**SBT2.1 – Subtilisin-like protease SBT2.1 in Arabidopsis thaliana**

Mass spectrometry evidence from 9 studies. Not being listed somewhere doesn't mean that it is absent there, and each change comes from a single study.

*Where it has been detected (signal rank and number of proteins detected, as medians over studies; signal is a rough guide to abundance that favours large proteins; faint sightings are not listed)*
• seed: no. 1600 of 7800 (1 study)
• whole plant: no. 2400 of 10000 (1 study)
• leaf: no. 1600 of 4300 (1 study)
• shoot: no. 2000 of 6100 (2 studies, 1800 to 2200)
• root: no. 2800 of 7600 (3 studies, 220 to 5400)
• seedling: no. 3700 of 6800 (1 study)

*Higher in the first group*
• Cvi-0 vs Col-0, imbibed seeds, monosomal fraction, in seeds of Arabidopsis thaliana accession Cvi-0 vs seeds of Arabidopsis thaliana accession Col-0: 3.5-fold (n=3)
• Cvi-0 vs Col-0, imbibed seeds, polysomal fraction, in seeds of Arabidopsis thaliana accession Cvi-0 vs seeds of Arabidopsis thaliana accession Col-0: 3.5-fold (n=3)

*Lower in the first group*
• carbon starvation vs control with carbon, in atg8 nine-gene mutant, in Arabidopsis thaliana plants: 2.1-fold (n=4)